POLR3D, DNA-directed RNA polymerase III subunit RPC4, Homo sapiens (entries 1 to 158 of 317)

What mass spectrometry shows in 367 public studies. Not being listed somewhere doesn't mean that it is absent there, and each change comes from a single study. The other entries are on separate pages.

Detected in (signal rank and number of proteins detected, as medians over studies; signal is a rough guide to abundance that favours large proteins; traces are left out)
• RC-K8 cells [#1500 of 7800 (1 study)]
• VL-17A cells [#1600 of 6100 (1 study)]
• mammary epithelial and breast cancer cell lines [#1500 of 4300 (1 study)]
• bone marrow plasma cells [#1900 of 5900 (1 study)]
• cancer cell lines [#2200 of 7300 (1 study)]
• QBI-293 cells [#2300 of 7000 (1 study)]
• JJN-3 cells [#2600 of 8400 (1 study)]
• GSC456 glioblastoma stem cells [#2300 of 7000 (1 study)]
• MD55A3 cells [#2500 of 7700 (1 study)]
• NCI-H929 cells [#2700 of 8500 (1 study)]
• Mast97 cells [#2700 of 8700 (1 study)]
• AML cells [#2300 of 6300 (2 studies, 880 to 3800)]
• 1321N1 cells [#3100 of 11000 (1 study)]
• trophectoderm-like cells [#2900 of 8600 (1 study)]
• MEG-01 cells [#2700 of 7400 (1 study)]
• K029A cells [#2600 of 6600 (1 study)]
• SUM159PT cells [#2700 of 6800 (2 studies, 2200 to 3100)]
• MAST109 cells [#3000 of 8700 (1 study)]
• KCNR cells [#3000 of 8700 (1 study)]
• urothelial cells [#2800 of 7500 (1 study)]
• LP-1 cells [#3000 of 8100 (1 study)]
• T2 cells [#2300 of 4700 (1 study)]
• urothelial cells (Homo sapiens with BK polyomavirus) [#2900 of 7500 (1 study)]
• Flp-In 293 cells [#3000 of 7700 (1 study)]
• HL-60 cells [#2500 of 5400 (3 studies, 1100 to 3000)]
• HEK293T cells (Homo sapiens with Severe acute respiratory syndrome coronavirus 2) [#2500 of 5200 (1 study)]
• K562 cells [#2900 of 6900 (17 studies, middle half 2400 to 3300)]
• tumor pericytes [#2600 of 5600 (1 study)]
• AMO-1 cells [#1800 of 2600 (1 study)]
• OCI-Ly1 cells [#3100 of 7900 (1 study)]
• cultured breast cell line [#2900 of 6900 (1 study)]
• Huh7 cells (Homo sapiens with MERS coronavirus) [#2900 of 6900 (1 study)]
• iPSC-derived cardiomyocytes [#3300 of 8800 (2 studies, 880 to 5700)]
• LS180 cells [#3700 of 11000 (1 study)]
• NT2-D1 cells [#2500 of 4800 (1 study)]
• HT-1080 cells [#3300 of 8200 (3 studies, 2700 to 4000)]
• A549 cells (Homo sapiens with Influenza A virus) [#3400 of 8800 (2 studies, 1500 to 5300)]
• giant cell tumor of bone cells [#3100 of 7000 (1 study)]
• KBM-7 cells [#3200 of 7500 (1 study)]
• A2780 cells [#3100 of 7300 (3 studies, 2500 to 4300)]
• osteosarcoma cells [#3100 of 7100 (1 study)]
• CD34+ hematopoietic stem/progenitor cells [#3100 of 7000 (1 study)]
• MOLM-13 cells [#3000 of 6600 (2 studies, 2200 to 3900)]
• OPM-2 cells [#3300 of 8100 (1 study)]
• germinal vesicle oocytes [#2900 of 6000 (1 study)]
• 451Lu cells [#2400 of 4000 (1 study)]
• melanoma cells [#3300 of 7400 (1 study)]
• HepG2 cells [#3300 of 7400 (14 studies, middle half 3000 to 3700)]
• endothelial colony forming cells [#3500 of 8300 (1 study)]
• HAP1 cells [#3200 of 7100 (9 studies, middle half 3000 to 3600)]
• HEK293T cells [#3000 of 6300 (29 studies, middle half 2500 to 3400)]
• HEK293 Flp-In cells [#3600 of 8400 (1 study)]
• 2-cell embryo [#3000 of 6100 (1 study)]
• N/TERT-1 keratinocytes [#3300 of 6900 (1 study)]
• A549-hACE2 cells (Homo sapiens with Severe acute respiratory syndrome coronavirus 2) [#3200 of 6700 (1 study)]
• induced pluripotent stem cells [#3500 of 7800 (11 studies, middle half 3400 to 4200)]
• embryoid bodies [#3400 of 7200 (1 study)]
• NALM-6 cells [#3600 of 8100 (1 study)]
• LS174T cells [#3100 of 6000 (1 study)]
• Ramos cells [#3300 of 6700 (2 studies, 3100 to 3500)]
• A549-hACE2 cells [#3300 of 6700 (1 study)]
• MM.1S cells [#3400 of 6900 (4 studies, 2800 to 3800)]
• bone marrow mesenchymal stem cells [#3400 of 7100 (1 study)]
• lung microvascular endothelial cells [#2800 of 4600 (1 study)]
• NBL-S cells [#2600 of 3900 (1 study)]
• colorectal cancer organoids [#3300 of 6400 (1 study)]
• embryonic stem cells [#3500 of 7200 (5 studies, 2000 to 4600)]
• renal proximal tubular epithelial cells (Homo sapiens with BK polyomavirus) [#3600 of 7500 (1 study)]
• renal proximal tubular epithelial cells [#3600 of 7500 (1 study)]
• OCI-AML2 cells [#2800 of 4400 (1 study)]
• HFFF-TERT fibroblasts (Homo sapiens with human cytomegalovirus) [#3200 of 5800 (1 study)]
• SNU-C5 cells (Homo sapiens with Escherichia coli) [#4100 of 9100 (1 study)]
• mesenchymal stem cells [#3600 of 6900 (2 studies, 3200 to 3900)]
• HEK293 cells [#3600 of 7100 (28 studies, middle half 2800 to 4000)]
• A375 cells [#3400 of 6200 (9 studies, middle half 3100 to 3500)]
• MOLT-4 cells [#3200 of 5600 (2 studies, 2900 to 3600)]
• Ishikawa cells [#3600 of 6800 (1 study)]
• 22Rv1 cells [#3500 of 6300 (4 studies, 1600 to 4000)]
• pluripotent stem cells [#3300 of 5600 (1 study)]
• iPSC-derived neurons [#4000 of 8100 (3 studies, 2500 to 5700)]
• BE(2)-C cells [#3300 of 5400 (2 studies, 2300 to 4300)]
• SNU-C5 cells [#4000 of 8000 (1 study)]
• U2OS cells [#3900 of 7500 (8 studies, middle half 3500 to 4600)]
• Flp-In T-REx 293 cells [#4100 of 8300 (1 study)]
• NIH:OVCAR-3 cells [#3200 of 4900 (1 study)]
• SH-SY5Y cells [#4100 of 8000 (10 studies, middle half 3200 to 4100)]
• LM3 cells [#3300 of 5300 (1 study)]
• A549 cells (Homo sapiens with Simian adenovirus Y25 with Severe acute respiratory syndrome coronavirus 2) [#3700 of 6400 (1 study)]
• lymphoma cell lines [#4400 of 9100 (1 study)]
• memory T cells [#3400 of 5500 (1 study)]
• ES-2 cells [#3200 of 4800 (1 study)]
• HaCaT cells (Homo sapiens with Human alphaherpesvirus 1) [#3500 of 5800 (1 study)]
• A549-ACE2 cells (Homo sapiens with Severe acute respiratory syndrome coronavirus 2) [#3500 of 5700 (3 studies, 3300 to 4300)]
• umbilical vein endothelial cells [#3800 of 6700 (1 study)]
• U1 cells (Homo sapiens with Human immunodeficiency virus 1) [#3700 of 6400 (1 study)]
• A431 cells [#4200 of 8000 (2 studies, 3300 to 5100)]
• mobilized peripheral blood CD34+ cells [#4300 of 8300 (1 study)]
• KM12 cells [#3800 of 6700 (1 study)]
• THP-1 macrophages [#4000 of 7100 (1 study)]
• prostate cancer cells [#4300 of 8400 (2 studies, 3800 to 4800)]
• brain [#3700 of 6300 (1 study)]
• pancreas [#3700 of 6200 (1 study)]
• SK-MEL-28 cells [#4900 of 11000 (1 study)]
• H441 cells [#4200 of 7700 (2 studies, 4000 to 4400)]
• MCF-7 cells [#4100 of 7400 (11 studies, middle half 3600 to 4600)]
• HCT116 cells [#4100 of 7400 (11 studies, middle half 3600 to 4400)]
• hTERT RPE-1 cells [#4200 of 7800 (2 studies, 3700 to 4800)]
• aortic smooth muscle cells [#3500 of 5300 (1 study)]
• U937 cells [#4000 of 6800 (2 studies, 3800 to 4200)]
• A549 cells [#4100 of 7400 (16 studies, middle half 3600 to 4800)]
• NCI-H1568 cells [#4100 of 7200 (1 study)]
• A375R cells [#3600 of 5600 (1 study)]
• T47D cells [#3900 of 6400 (2 studies, 3800 to 3900)]
• BT-549 cells [#4100 of 7200 (2 studies, 4000 to 4300)]
• D283 Med cells [#4700 of 9600 (1 study)]
• OECM-1 cells [#4000 of 6700 (1 study)]
• MDA-MB-231 cells [#4400 of 8200 (6 studies, 2300 to 6000)]
• MEL202 R625G-DEG cells [#4300 of 7900 (1 study)]
• cerebral organoids [#3600 of 5400 (1 study)]
• Jurkat cells [#4200 of 7500 (7 studies, 3100 to 5900)]
• A549-ACE2 cells [#3700 of 5700 (3 studies, 3300 to 4300)]
• T-REx-293 cells [#4600 of 8900 (1 study)]
• LNCaP cells [#4000 of 6600 (3 studies, 3300 to 4100)]
• SW1463 cells [#4600 of 8600 (1 study)]
• fibroblasts (Homo sapiens with Murine respirovirus) [#4200 of 7300 (1 study)]
• NCI-H2030 cells [#3900 of 6200 (1 study)]
• osteoblasts [#4200 of 7100 (1 study)]
• RKO cells [#4100 of 7000 (3 studies, 3800 to 4300)]
• TIG-3 cells [#4000 of 6700 (1 study)]
• RS4;11 cells [#3800 of 5800 (1 study)]
• leukemic stem/progenitor cells [#4400 of 7800 (1 study)]
• fibroblasts [#4300 of 7500 (2 studies, 4000 to 4600)]
• neural stem cells [#4600 of 8400 (2 studies, 4400 to 4800)]
• A549-ACE2 cells (Homo sapiens with Severe acute respiratory syndrome-related coronavirus) [#3800 of 5700 (1 study)]
• JeKo-1 cells [#3700 of 5500 (1 study)]
• SEM cells [#4500 of 8100 (1 study)]
• PL-21 cells [#3800 of 5700 (1 study)]
• MCF10A cells [#4300 of 7400 (3 studies, 3800 to 4900)]
• Huh7 cells [#4500 of 7900 (6 studies, 3000 to 5600)]
• SW480 cells [#4700 of 8500 (3 studies, 2000 to 5200)]
• UT-7 cells [#3900 of 5900 (1 study)]
• SD-1 cells [#3800 of 5700 (1 study)]
• NB1 cells [#4700 of 8300 (2 studies, 4300 to 5000)]
• DLD-1 cells [#4800 of 8900 (3 studies, 2800 to 5000)]
• SK-MEL-147 cells [#4600 of 8000 (1 study)]
• stem cell-derived cerebral organoids [#3800 of 5600 (1 study)]
• prostate cancer organoids [#4300 of 7100 (1 study)]
• neural progenitor cells [#4400 of 7500 (2 studies, 4100 to 4800)]
• HEL cells [#3800 of 5500 (1 study)]
• SK-N-BE(2) cells (Homo sapiens with Human alphaherpesvirus 3) [#3900 of 5600 (1 study)]
• HFFF2 cells (Homo sapiens with Human betaherpesvirus 5) [#4300 of 6800 (1 study)]
• cultured cancer cells [#4700 of 8300 (1 study)]
• ARPE-19 cells [#4700 of 8300 (1 study)]
• KM12SM cells [#4200 of 6700 (1 study)]
• U-87 MG cells [#4500 of 7400 (1 study)]
• HMy2.C1R cells [#4600 of 7700 (1 study)]
• HT-29 cells [#4700 of 8300 (4 studies, 3700 to 5000)]
• MV4-11 cells [#4800 of 8400 (2 studies, 4700 to 4800)]